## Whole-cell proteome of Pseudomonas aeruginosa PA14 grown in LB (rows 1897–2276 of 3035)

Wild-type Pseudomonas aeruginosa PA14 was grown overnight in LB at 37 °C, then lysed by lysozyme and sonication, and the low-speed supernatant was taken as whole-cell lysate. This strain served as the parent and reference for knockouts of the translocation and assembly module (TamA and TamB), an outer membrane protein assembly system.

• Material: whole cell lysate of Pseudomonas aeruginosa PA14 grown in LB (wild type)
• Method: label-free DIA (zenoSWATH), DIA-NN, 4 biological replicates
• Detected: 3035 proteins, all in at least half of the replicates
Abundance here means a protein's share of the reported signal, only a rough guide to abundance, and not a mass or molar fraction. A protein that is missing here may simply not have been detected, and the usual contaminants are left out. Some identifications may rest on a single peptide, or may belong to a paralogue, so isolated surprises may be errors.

| symbol | name | abundance (ppm) |
| --- | --- | --- |
| N8E94_28410 | Uncharacterized protein | 41 |
| N8E94_01570 | Polyamine ABC transporter substrate-binding protein | 40 |
| N8E94_29065 | HU family DNA-binding protein | 40 |
| N8E94_08765 | SDR family oxidoreductase | 40 |
| pabB | aminodeoxychorismate synthase | 40 |
| dadR | Leucine-responsive regulatory protein | 40 |
| N8E94_10465 | Large ribosomal RNA subunit accumulation protein YceD | 40 |
| cysE | serine O-acetyltransferase | 40 |
| N8E94_10050 | Uncharacterized protein | 40 |
| N8E94_09395 | MurR/RpiR family transcriptional regulator | 40 |
| secE | Protein translocase subunit SecE | 40 |
| panD | Aspartate 1-decarboxylase | 40 |
| N8E94_07800 | MarR family transcriptional regulator | 40 |
| N8E94_25570 | Dipeptidase | 39 |
| N8E94_01695 | YjiK family protein | 39 |
| N8E94_15490 | HAD family phosphatase | 39 |
| N8E94_28855 | YdbL family protein | 39 |
| cobA | Siroheme synthase | 39 |
| N8E94_24775 | Type II toxin-antitoxin system RelE/ParE family toxin | 39 |
| N8E94_06685 | Lipoprotein | 39 |
| exoU | Type III secretion system effector cytotoxin ExoU | 39 |
| N8E94_11955 | GFA family protein | 39 |
| N8E94_13930 | (2Fe-2S)-binding protein | 39 |
| N8E94_29490 | LysR substrate-binding domain-containing protein | 39 |
| merA | Mercuric reductase | 39 |
| N8E94_02835 | Ferric reductase-like transmembrane domain-containing protein | 39 |
| N8E94_28240 | Iron-containing alcohol dehydrogenase | 39 |
| N8E94_12230 | Methyl-accepting chemotaxis protein | 39 |
| N8E94_27135 | RsiV family protein | 39 |
| lptG | LPS export ABC transporter permease LptG | 39 |
| N8E94_23950 | Carboxymuconolactone decarboxylase family protein | 38 |
| N8E94_29970 | Glutamine synthetase family protein | 38 |
| N8E94_04750 | DedA family protein | 38 |
| N8E94_05315 | Arsenate reductase ArsC | 38 |
| N8E94_16675 | DUF4442 domain-containing protein | 38 |
| trkA | Trk system potassium uptake protein TrkA | 38 |
| N8E94_02225 | Tryptophan 2-monooxygenase | 38 |
| N8E94_11850 | AAA family ATPase | 38 |
| N8E94_05170 | GNAT family N-acetyltransferase | 38 |
| N8E94_10810 | Precorrin-2 C(20)-methyltransferase | 38 |
| senC | Cytochrome c oxidase copper chaperone SenC | 38 |
| N8E94_07675 | DUF4349 domain-containing protein | 38 |
| N8E94_09980 | Lipoprotein | 38 |
| N8E94_17230 | Circularly permuted type 2 ATP-grasp protein | 38 |
| N8E94_12655 | Methyl-accepting chemotaxis protein | 38 |
| nagA | N-acetylglucosamine-6-phosphate deacetylase | 38 |
| N8E94_05015 | hydroxymethylpyrimidine kinase | 38 |
| mksB | Mks condensin complex protein MksB | 38 |
| N8E94_21400 | DUF2058 family protein | 37 |
| N8E94_00735 | 8-oxoguanine deaminase | 37 |
| N8E94_28685 | Class I adenylate cyclase | 37 |
| queG | Epoxyqueuosine reductase | 37 |
| N8E94_07745 | Dihydrofolate reductase family protein | 37 |
| N8E94_18860 | 5-guanidino-2-oxopentanoate decarboxylase | 37 |
| N8E94_02860 | Hydroxypyruvate isomerase family protein | 37 |
| uppS | Ditrans,polycis-undecaprenyl-diphosphate synthase ((2E,6E)-farnesyl-diphosphate specific) | 37 |
| xcpR | Type II secretion system protein E | 37 |
| N8E94_27290 | PIG-L family deacetylase | 37 |
| nuoN | NADH-quinone oxidoreductase subunit N | 37 |
| tssH | Type VI secretion system ATPase TssH | 37 |
| N8E94_26210 | GNAT family N-acetyltransferase | 37 |
| N8E94_00600 | GNAT family N-acetyltransferase | 37 |
| dnaQ | DNA polymerase III subunit epsilon | 37 |
| N8E94_15780 | IclR family transcriptional regulator | 37 |
| N8E94_04055 | Putative gamma-glutamylcyclotransferase | 37 |
| N8E94_17570 | Two-component system response regulator CbrB | 37 |
| N8E94_05595 | S-type pyocin domain-containing protein | 37 |
| N8E94_06205 | Mercuric resistance operon regulatory protein | 37 |
| aprD | Alkaline protease secretion ATP-binding protein AprD | 37 |
| N8E94_25200 | YdcH family protein | 37 |
| sutA | Transcriptional regulator SutA | 36 |
| ngg | N-acetylglutaminylglutamine synthetase | 36 |
| N8E94_25550 | Type II toxin-antitoxin system RelE/ParE family toxin | 36 |
| mexK | Multidrug efflux RND transporter permease subunit MexK | 36 |
| N8E94_25320 | Methyl-accepting chemotaxis protein | 36 |
| N8E94_27285 | Glycosyltransferase | 36 |
| N8E94_14775 | MlaD family protein | 36 |
| N8E94_20780 | Monovalent cation/H+ antiporter subunit A | 36 |
| tusC | Sulfurtransferase complex subunit TusC | 36 |
| N8E94_11000 | TatD family hydrolase | 36 |
| N8E94_17895 | Amidohydrolase | 36 |
| N8E94_00845 | Gamma-glutamyltransferase family protein | 36 |
| mlaE | Intermembrane phospholipid transport system permease protein MlaE | 36 |
| N8E94_16815 | ABC transporter ATP-binding protein | 36 |
| sppA | Signal peptide peptidase SppA | 36 |
| hda | DnaA regulatory inactivator Hda | 36 |
| N8E94_27975 | ABC transporter substrate-binding protein | 36 |
| nirJ | Heme d1 biosynthesis radical SAM protein NirJ | 36 |
| N8E94_06320 | DUF2239 family protein | 35 |
| mexJ | Multidrug efflux RND transporter periplasmic adaptor subunit MexJ | 35 |
| ccmH | Cytochrome c-type biogenesis protein | 35 |
| N8E94_02815 | Cytochrome c | 35 |
| N8E94_26880 | Cytokinin riboside 5'-monophosphate phosphoribohydrolase | 35 |
| N8E94_09675 | Hsp20 family protein | 35 |
| N8E94_03245 | Phage major tail tube protein | 35 |
| cprA | Cationic peptide resistance protein CprA | 35 |
| ybgC | Tol-pal system-associated acyl-CoA thioesterase | 35 |
| N8E94_04345 | histidine kinase | 35 |
| N8E94_02665 | siroheme decarboxylase | 35 |
| N8E94_01875 | Class I SAM-dependent rRNA methyltransferase | 35 |
| lnt | Apolipoprotein N-acyltransferase | 35 |
| rnd | Ribonuclease D | 35 |
| N8E94_06570 | Peptidyl-prolyl cis-trans isomerase | 35 |
| N8E94_00285 | Cupin domain-containing protein | 35 |
| N8E94_02505 | GNAT family N-acetyltransferase | 35 |
| pyeR | ArsR family transcriptional repressor PyeR | 35 |
| mexW | Multidrug efflux RND transporter permease subunit MexW | 35 |
| N8E94_07765 | MFS transporter | 35 |
| tesB | Acyl-CoA thioesterase II | 34 |
| phzA | Phenazine biosynthesis protein PhzA | 34 |
| N8E94_12605 | ProQ/FINO family protein | 34 |
| N8E94_19230 | Amino acid ABC transporter permease | 34 |
| phnP | Phosphonate metabolism protein PhnP | 34 |
| N8E94_21125 | NUDIX hydrolase | 34 |
| N8E94_12565 | AraC family transcriptional regulator | 34 |
| N8E94_27270 | Toluene tolerance protein | 34 |
| rfaP | Lipopolysaccharide core heptose(I) kinase | 34 |
| pstB | Phosphate ABC transporter ATP-binding protein PstB | 34 |
| N8E94_18100 | Glutamine synthetase family protein | 34 |
| N8E94_28875 | FAD-binding oxidoreductase | 34 |
| N8E94_10430 | protein-tyrosine-phosphatase | 34 |
| msbA | Lipid A export permease/ATP-binding protein MsbA | 34 |
| cca | Multifunctional CCA protein | 34 |
| tsaE | tRNA threonylcarbamoyladenosine biosynthesis protein TsaE | 34 |
| N8E94_07640 | T6SS immunity protein Tli4 family protein | 33 |
| N8E94_16160 | Xanthine dehydrogenase family protein subunit M | 33 |
| N8E94_20290 | ATP-grasp domain-containing protein | 33 |
| rppH | RNA pyrophosphohydrolase | 33 |
| N8E94_01945 | TetR/AcrR family transcriptional regulator | 33 |
| N8E94_28815 | Thiamine pyrophosphate-binding protein | 33 |
| treZ | Malto-oligosyltrehalose trehalohydrolase | 33 |
| N8E94_10545 | DUF4823 domain-containing protein | 33 |
| N8E94_20605 | phosphoserine phosphatase | 33 |
| lgt | Phosphatidylglycerol--prolipoprotein diacylglyceryl transferase | 33 |
| N8E94_04095 | SDR family oxidoreductase | 33 |
| N8E94_16090 | LacI family transcriptional regulator | 33 |
| nuoJ | NADH-quinone oxidoreductase subunit J | 33 |
| N8E94_10140 | TetR family transcriptional regulator | 33 |
| pfkB | Phosphofructokinase | 33 |
| N8E94_24195 | FAD/FMN-containing dehydrogenase | 33 |
| N8E94_18485 | DUF1937 family protein | 33 |
| N8E94_02210 | Uncharacterized protein | 33 |
| N8E94_20230 | Methyltransferase domain-containing protein | 33 |
| N8E94_13080 | 1-acyl-sn-glycerol-3-phosphate acyltransferase | 33 |
| N8E94_09655 | Acyl-CoA thioesterase | 33 |
| N8E94_11235 | Uncharacterized protein | 33 |
| fdnG | Formate dehydrogenase-N subunit alpha | 33 |
| glpE | Thiosulfate sulfurtransferase GlpE | 33 |
| ybaK | Cys-tRNA(Pro)/Cys-tRNA(Cys) deacylase | 32 |
| N8E94_28735 | HAD family hydrolase | 32 |
| N8E94_02675 | siroheme decarboxylase | 32 |
| N8E94_04585 | DUF2796 domain-containing protein | 32 |
| apaG | Protein ApaG | 32 |
| N8E94_24035 | ABC transporter permease subunit | 32 |
| nalC | Efflux system transcriptional repressor NalC | 32 |
| N8E94_07900 | DUF1244 domain-containing protein | 32 |
| atuD | Citronellyl-CoA dehydrogenase | 32 |
| N8E94_25730 | Pentapeptide repeat-containing protein | 32 |
| pabC | aminodeoxychorismate lyase | 32 |
| xdhB | Xanthine dehydrogenase molybdopterin binding subunit | 32 |
| N8E94_17155 | Lipoprotein | 32 |
| N8E94_07275 | Cytochrome b | 32 |
| N8E94_07565 | Heavy-metal-associated domain-containing protein | 32 |
| N8E94_14715 | Gamma-aminobutyraldehyde dehydrogenase | 32 |
| N8E94_11380 | GntR family transcriptional regulator | 32 |
| N8E94_13500 | Uncharacterized protein | 31 |
| N8E94_22515 | L,D-transpeptidase | 31 |
| cra | Catabolite repressor/activator | 31 |
| cmoB | tRNA U34 carboxymethyltransferase | 31 |
| N8E94_10895 | Peroxisomal trans-2-enoyl-CoA reductase | 31 |
| N8E94_20065 | DNA-binding protein | 31 |
| N8E94_05280 | DUF1302 domain-containing protein | 31 |
| pchF | Pyochelin non-ribosomal peptide synthetase PchF | 31 |
| N8E94_00305 | MBL fold metallo-hydrolase | 31 |
| rep | ATP-dependent DNA helicase Rep | 31 |
| N8E94_25790 | DUF411 domain-containing protein | 31 |
| N8E94_07945 | Class II aldolase/adducin family protein | 31 |
| N8E94_02110 | TM2 domain-containing protein | 31 |
| N8E94_10420 | UPF0434 protein N8E94_10420 | 31 |
| N8E94_25385 | WbuC family cupin fold metalloprotein | 31 |
| phzE | anthranilate synthase | 31 |
| N8E94_10315 | Aromatic amino acid transport protein AroP | 30 |
| N8E94_09565 | SDR family oxidoreductase | 30 |
| tis1 | T6SS immunity factor Tis1 | 30 |
| N8E94_09245 | ABC transporter ATP-binding protein | 30 |
| rsmA | Ribosomal RNA small subunit methyltransferase A | 30 |
| N8E94_23375 | DUF1513 domain-containing protein | 30 |
| N8E94_28300 | LD-carboxypeptidase | 30 |
| N8E94_10615 | ATP-binding protein | 30 |
| N8E94_04845 | Putative 3-methyladenine DNA glycosylase | 30 |
| scpB | SMC-Scp complex subunit ScpB | 30 |
| N8E94_29725 | ABC transporter substrate-binding protein | 30 |
| N8E94_11140 | Dioxygenase | 30 |
| N8E94_21135 | Acyl-CoA thioesterase | 30 |
| N8E94_27720 | Sel1 repeat family protein | 30 |
| N8E94_28245 | Acyl-CoA dehydrogenase C-terminal domain-containing protein | 30 |
| rlmM | Ribosomal RNA large subunit methyltransferase M | 30 |
| mraZ | Transcriptional regulator MraZ | 30 |
| hcnC | Cyanide-forming glycine dehydrogenase subunit HcnC | 30 |
| fdhE | Protein FdhE homolog | 30 |
| N8E94_14110 | Carbohydrate kinase | 30 |
| N8E94_00050 | DNA-3-methyladenine glycosylase I | 30 |
| N8E94_20210 | Enterobactin synthase component D | 30 |
| grxC | Glutaredoxin | 30 |
| N8E94_15025 | Malto-oligosyltrehalose synthase | 30 |
| N8E94_01580 | Gamma-glutamyl-gamma-aminobutyrate hydrolase family protein | 29 |
| plsB | Glycerol-3-phosphate acyltransferase | 29 |
| N8E94_29145 | Response regulator | 29 |
| mprF | Phosphatidylglycerol lysyltransferase | 29 |
| eutC | Ethanolamine ammonia-lyase small subunit | 29 |
| N8E94_02985 | Fic family protein | 29 |
| rnhA | Ribonuclease H | 29 |
| N8E94_15275 |  | 29 |
| tagJ | Type VI secretion system accessory protein TagJ | 29 |
| N8E94_26140 | non-specific serine/threonine protein kinase | 29 |
| N8E94_06780 | DUF4197 domain-containing protein | 29 |
| N8E94_29510 | GNAT family N-acetyltransferase | 29 |
| ispD | 2-C-methyl-D-erythritol 4-phosphate cytidylyltransferase | 29 |
| holC | DNA polymerase III subunit chi | 29 |
| anvM | Anaerobic/virulence modulator AnvM | 29 |
| N8E94_13005 | LysR family transcriptional regulator | 28 |
| N8E94_28455 | 5-formyltetrahydrofolate cyclo-ligase | 28 |
| N8E94_11655 | YqjD family protein | 28 |
| N8E94_20265 | AAA family ATPase | 28 |
| N8E94_04570 | DUF3299 domain-containing protein | 28 |
| N8E94_05225 | Oligopeptide transporter, OPT family | 28 |
| N8E94_21375 | Thioredoxin family protein | 28 |
| hpaR | Homoprotocatechuate degradation operon regulator HpaR | 28 |
| N8E94_23165 | diguanylate cyclase | 28 |
| clpS | ATP-dependent Clp protease adapter protein ClpS | 28 |
| N8E94_24555 | Uncharacterized protein | 28 |
| pagP | Palmitoyltransferase PagP | 28 |
| narI | Respiratory nitrate reductase subunit gamma | 28 |
| N8E94_26455 | Translation initiation factor Sui1 | 28 |
| rbbA | Ribosome-associated ATPase/putative transporter RbbA | 28 |
| earP | Protein-arginine rhamnosyltransferase | 28 |
| N8E94_16150 | DUF4354 family protein | 28 |
| N8E94_28260 | Nitroreductase family protein | 28 |
| thiI | tRNA sulfurtransferase | 28 |
| N8E94_03405 | DUF805 domain-containing protein | 28 |
| fliI | Flagellum-specific ATP synthase | 28 |
| trhO | tRNA uridine(34) hydroxylase | 28 |
| N8E94_27410 | DUF4442 domain-containing protein | 27 |
| motD | Flagellar motor protein MotD | 27 |
| pilV | Type IV pilus modification protein PilV | 27 |
| N8E94_03140 | Polyamine ABC transporter substrate-binding protein | 27 |
| gacS | histidine kinase | 27 |
| N8E94_00245 | Curli production assembly/transport component CsgG | 27 |
| N8E94_05715 | Zinc-dependent alcohol dehydrogenase family protein | 27 |
| N8E94_27515 | M48 family metalloprotease | 27 |
| N8E94_27505 | Penicillin-binding protein 1A | 27 |
| N8E94_06030 | Peptidoglycan DD-metalloendopeptidase family protein | 27 |
| N8E94_09650 | 2-dehydro-3-deoxy-phosphogluconate aldolase | 27 |
| amrR | TetR family transcriptional regulator AmrR | 27 |
| metE | 5-methyltetrahydropteroyltriglutamate--homocysteine methyltransferase | 27 |
| N8E94_01545 | Sensor domain-containing diguanylate cyclase | 27 |
| muxA | Multidrug efflux RND transporter periplasmic adaptor subunit MuxA | 27 |
| N8E94_25310 | NAD-dependent epimerase/dehydratase family protein | 27 |
| N8E94_05055 | Pseudouridine synthase | 27 |
| N8E94_22210 | Class I SAM-dependent methyltransferase | 27 |
| N8E94_02585 | Acetyl-CoA carboxylase biotin carboxylase subunit | 27 |
| motA | Flagellar motor stator protein MotA | 27 |
| N8E94_23955 | YfaP family protein | 26 |
| N8E94_08125 | Nitrous oxide reductase accessory protein NosL | 26 |
| N8E94_19225 | Amino acid ABC transporter permease | 26 |
| mdtD | Multidrug transporter subunit MdtD | 26 |
| N8E94_17240 | Ribonuclease E inhibitor RraB | 26 |
| lasI | Acyl-homoserine-lactone synthase | 26 |
| N8E94_20610 | Class I SAM-dependent methyltransferase | 26 |
| N8E94_22735 | YbjN domain-containing protein | 26 |
| brnQ | Branched-chain amino acid transport system carrier protein | 26 |
| anr | Transcriptional regulator Anr | 26 |
| N8E94_18935 | O-methyltransferase | 26 |
| N8E94_02550 | TOBE domain-containing protein | 26 |
| sbcD | Nuclease SbcCD subunit D | 26 |
| mexV | Multidrug efflux RND transporter periplasmic adaptor subunit MexV | 26 |
| pilO | Type 4a pilus biogenesis protein PilO | 26 |
| N8E94_19515 | TetR/AcrR family transcriptional regulator | 26 |
| lipB | Octanoyltransferase | 26 |
| N8E94_20700 | High-affinity branched-chain amino acid transport ATP-binding protein | 26 |
| N8E94_16475 | EcsC family protein | 26 |
| cif | CFTR inhibitory factor Cif | 26 |
| N8E94_22045 | DUF3396 domain-containing protein | 26 |
| N8E94_21655 | Histidine/lysine/arginine/ornithine transport system permease protein HisM | 25 |
| N8E94_11890 | D-lactate dehydratase | 25 |
| N8E94_27960 | Divergent polysaccharide deacetylase family protein | 25 |
| lpxB | Lipid-A-disaccharide synthase | 25 |
| N8E94_29590 | DUF1127 domain-containing protein | 25 |
| eutB | Ethanolamine ammonia-lyase large subunit | 25 |
| N8E94_06300 | Multicopper oxidase family protein | 25 |
| flgK | Flagellar hook-associated protein 1 | 25 |
| napF | Ferredoxin-type protein NapF | 25 |
| N8E94_07240 | DeoR/GlpR family transcriptional regulator | 25 |
| N8E94_06835 | ArsC family reductase | 25 |
| N8E94_21310 | TlpA family protein disulfide reductase | 25 |
| xcpT | Type II secretion system core protein G | 25 |
| N8E94_16455 | Type I secretion system permease/ATPase | 25 |
| radA | DNA repair protein RadA | 25 |
| N8E94_21070 | Anthranilate synthase component 1 | 25 |
| xdhA | Xanthine dehydrogenase small subunit | 25 |
| N8E94_21120 | Hpt domain-containing protein | 25 |
| cheD | Probable chemoreceptor glutamine deamidase CheD | 25 |
| N8E94_16930 | tRNA-(Ms[2]io[6]A)-hydroxylase | 25 |
| N8E94_27115 | Alpha/beta fold hydrolase | 25 |
| N8E94_15000 | DUF3182 family protein | 25 |
| N8E94_23090 | Transmembrane protein | 25 |
| triA | Triclosan efflux RND transporter adaptor protein TriA | 25 |
| livG | High-affinity branched-chain amino acid ABC transporter ATP-binding protein LivG | 25 |
| N8E94_19505 | MarR family winged helix-turn-helix transcriptional regulator | 25 |
| N8E94_20375 | Uncharacterized protein | 25 |
| N8E94_27380 | Acyl-CoA dehydrogenase | 25 |
| N8E94_26855 | nicotinamidase | 25 |
| N8E94_00055 | Lysophospholipid acyltransferase | 24 |
| N8E94_08865 | Helix-turn-helix transcriptional regulator | 24 |
| N8E94_11280 | Uncharacterized protein | 24 |
| N8E94_28290 | ATP-dependent zinc protease | 24 |
| kup | Probable potassium transport system protein Kup | 24 |
| nirM | Cytochrome c-551 | 24 |
| N8E94_26840 | Methyl-accepting chemotaxis protein | 24 |
| N8E94_28285 | Heat shock protein 15 | 24 |
| rluC | Pseudouridine synthase | 24 |
| N8E94_22655 | DUF2845 domain-containing protein | 24 |
| N8E94_04975 | Magnesium and cobalt efflux protein CorC | 24 |
| N8E94_21300 | Lipoprotein | 24 |
| N8E94_12450 | Glutathione S-transferase family protein | 24 |
| N8E94_05140 | NYN domain-containing protein | 24 |
| miaA | tRNA dimethylallyltransferase | 24 |
| N8E94_16695 | Phosphoglycerate mutase family protein | 24 |
| N8E94_21045 | Sulfurtransferase TusA family protein | 24 |
| N8E94_26905 | YgiQ family radical SAM protein | 24 |
| dbpA | ATP-dependent RNA helicase DbpA | 24 |
| N8E94_14220 | Cupin domain-containing protein | 24 |
| N8E94_01145 | 3-carboxy-cis,cis-muconate cycloisomerase | 24 |
| N8E94_24110 | VOC family protein | 24 |
| zur | Zinc uptake transcriptional repressor Zur | 24 |
| carR | Two-component system response regulator CarR | 24 |
| cdsA | Phosphatidate cytidylyltransferase | 24 |
| N8E94_27320 | Lipopolysaccharide kinase InaA family protein | 24 |
| rimM | Ribosome maturation factor RimM | 24 |
| tsaB | tRNA threonylcarbamoyladenosine biosynthesis protein TsaB | 24 |
| N8E94_23355 | LemA family protein | 24 |
| folK | 2-amino-4-hydroxy-6-hydroxymethyldihydropteridine pyrophosphokinase | 23 |
| ampD | 1,6-anhydro-N-acetylmuramyl-L-alanine amidase AmpD | 23 |
| N8E94_17955 | PaaI family thioesterase | 23 |
| N8E94_10255 | DUF1653 domain-containing protein | 23 |
| N8E94_00135 | Peptidylprolyl isomerase | 23 |
| N8E94_18270 | Nucleoid-associated protein N8E94_18270 | 23 |
| N8E94_02195 | Chemotaxis protein CheW | 23 |
| N8E94_19160 | YciI family protein | 23 |
| lexA | LexA repressor | 23 |
| N8E94_01470 | Crp/Fnr family transcriptional regulator | 23 |
| N8E94_10785 | Cobalt-precorrin-6A reductase | 23 |
| lpoP | Penicillin-binding protein activator LpoP | 23 |
| N8E94_20735 | Uncharacterized protein | 23 |
| N8E94_26175 | AraC family transcriptional regulator | 23 |
| pqqC | Pyrroloquinoline-quinone synthase | 23 |
| bioD | ATP-dependent dethiobiotin synthetase BioD | 23 |
| N8E94_17740 | histidine kinase | 23 |
| N8E94_25910 | DUF2845 domain-containing protein | 23 |
| N8E94_09325 | Uncharacterized protein | 23 |
| N8E94_02215 | Ribosomal RNA small subunit methyltransferase E | 23 |
| lolD | Lipoprotein-releasing system ATP-binding protein LolD | 23 |
| radC | DNA repair protein RadC | 23 |
| N8E94_13010 | Acyl-CoA dehydrogenase | 23 |
| N8E94_12020 | Thioredoxin family protein | 23 |
| N8E94_03490 | SPOR domain-containing protein | 23 |
| N8E94_05835 | Uncharacterized protein | 23 |
| N8E94_28615 | Uroporphyrinogen-III synthase | 23 |
| N8E94_22910 | AAA family ATPase | 23 |
| N8E94_12940 | RcnB family protein | 23 |
| N8E94_01175 | IclR family transcriptional regulator | 22 |
| N8E94_23990 | histidine kinase | 22 |
| N8E94_02190 | protein-glutamate methylesterase | 22 |
| N8E94_29915 | Sigma-54 dependent transcriptional regulator | 22 |
| N8E94_24220 | NAD(P)/FAD-dependent oxidoreductase | 22 |
| retS | histidine kinase | 22 |
| nqrB | Na(+)-translocating NADH-quinone reductase subunit B | 22 |
| N8E94_12500 | LysR family transcriptional regulator | 22 |
| N8E94_09580 | ComEA family DNA-binding protein | 22 |
| sigX | RNA polymerase sigma factor SigX | 22 |